GSTT2 Glutathione S-transferase theta-2 in Homo sapiens

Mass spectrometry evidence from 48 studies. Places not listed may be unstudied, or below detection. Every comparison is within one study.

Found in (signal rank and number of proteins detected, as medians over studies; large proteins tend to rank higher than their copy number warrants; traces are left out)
  BE(2)-C cells; rank 920 of 3500 (1 study)
  temporal cortex; rank 1500 of 5300 (1 study)
  cartilage chondrocytes; rank 1400 of 3100 (1 study)
  BT-474 cells; rank 2200 of 7300 (2 studies, 2200 to 2300)
  GAMG cells; rank 2200 of 6600 (1 study)
  colon cancer cells; rank 2200 of 6100 (1 study)
  synovial membrane; rank 2500 of 7000 (1 study)
  cortical organoids; rank 2100 of 4900 (1 study)
  BT-549 cells; rank 2200 of 4800 (1 study)
  cultured breast cell line; rank 2600 of 6900 (1 study)
  urinary bladder; rank 2200 of 4600 (1 study)
  LN-229 cells; rank 1800 of 2900 (1 study)
  infrarenal aorta; rank 1600 of 2300 (1 study)
  liver; rank 2500 of 5900 (2 studies, 2300 to 2800)
  T24 cells; rank 3100 of 7700 (2 studies, 2400 to 3700)
  HFFF-TERT fibroblasts (Homo sapiens with human cytomegalovirus); rank 2700 of 5800 (1 study)
  hippocampus; rank 2300 of 4100 (1 study)
  coronary artery smooth muscle cells; rank 2300 of 4000 (1 study)
  HFFF-TERT fibroblasts; rank 2900 of 5700 (1 study)
  HFFF-TERT fibroblasts (Homo sapiens with Vaccinia virus); rank 3000 of 5800 (1 study)
  Ishikawa cells; rank 3300 of 6800 (1 study)
  prefrontal cortex; rank 2800 of 5000 (2 studies, 970 to 4700)
  HFFF-TERT fibroblasts (Homo sapiens with Human betaherpesvirus 5); rank 3600 of 7000 (2 studies, 2800 to 4400)
  renal proximal tubular epithelial cells (Homo sapiens with BK polyomavirus); rank 3700 of 7500 (1 study)
  renal proximal tubular epithelial cells; rank 3800 of 7500 (1 study)
  placenta barrier model; rank 3800 of 7000 (1 study)
  HaCaT cells; rank 4100 of 8100 (2 studies, 3900 to 4300)
  MDA-MB-231 cells; rank 3600 of 6100 (4 studies, 2100 to 6000)
  EBC-1 cells; rank 4100 of 7100 (1 study)
  pancreatic neuroendocrine neoplasm; rank 4000 of 7000 (1 study)
  HT-1080 cells; rank 4800 of 8900 (1 study)
  breast tumor; rank 4200 of 6700 (1 study)
  HaCaT cells (Homo sapiens with Human alphaherpesvirus 1); rank 4100 of 6600 (1 study)
  hippocampal graft (Homo sapiens with Mus musculus); rank 4500 of 7600 (1 study)
  HFFF2 cells (Homo sapiens with Human betaherpesvirus 5); rank 4300 of 6800 (1 study)
  myocardium; rank 4100 of 6000 (1 study)
  fibroblasts (Homo sapiens with human cytomegalovirus); rank 4300 of 6600 (1 study)
  urothelial cells; rank 4600 of 7500 (1 study)
  melanoma; rank 4700 of 7300 (1 study)
  urothelial cells (Homo sapiens with BK polyomavirus); rank 4800 of 7500 (1 study)
  HFFF2 cells; rank 4600 of 6700 (1 study)
  fibroblasts; rank 4600 of 6800 (1 study)
  HCT116 cells; rank 5100 of 7800 (1 study)

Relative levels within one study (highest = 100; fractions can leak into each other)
  thyroid cancer cells 100, autonomic ganglia cancer cell lines 61, skin cancer cell lines 34, large intestine cancer cell lines 25, down to endometrium cancer cell lines 7
  HCC1937 cells 100, MDA-MB-231 cells 68, MDA-MB-453 cells 35, BT-549 cells 22, down to HCC1599 cells 17
  RPE1 cells 100, HCT116 cells 55, U2OS cells 23, HEK293T cells 5
  LNCaP cells 100, GAMG cells 74, RKO cells 64, U2OS cells 10, down to HepG2 cells 1

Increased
  ITM2B knockdown vs control [migrasomes purified from human 786-O renal carcinoma cells]: 1.7-fold (n=3)
  120 days of differentiation vs undifferentiated stem cells [human neocortex-derived neuroepithelial stem cell cultures]: 3.8-fold (n=2)
  day 2 vs day 0 of neuronal differentiation [H9 human embryonic stem cells differentiating into induced neurons by NGN2 induction]: 1.4-fold (n=2)
  day 4 vs day 0 of neuronal differentiation [H9 human embryonic stem cells differentiating into induced neurons by NGN2 induction]: 1.4-fold (n=2)
  day 8 vs day 0 of neuronal differentiation [H9 human embryonic stem cells differentiating into induced neurons by NGN2 induction]: 1.7-fold (n=2)
  day 10 vs day 0 of neuronal differentiation [H9 human embryonic stem cells differentiating into induced neurons by NGN2 induction]: 1.6-fold (n=2)
  day 12 vs day 0 of neuronal differentiation [H9 human embryonic stem cells differentiating into induced neurons by NGN2 induction]: 1.5-fold (n=2)

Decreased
  STM METTL3 inhibitor vs DMSO [cultured human cells]: 1.3-fold (n=4)
  BRG1 knockout after 8 months vs early time point [human HCT116 colorectal cancer cells]: 1.9-fold (n=2)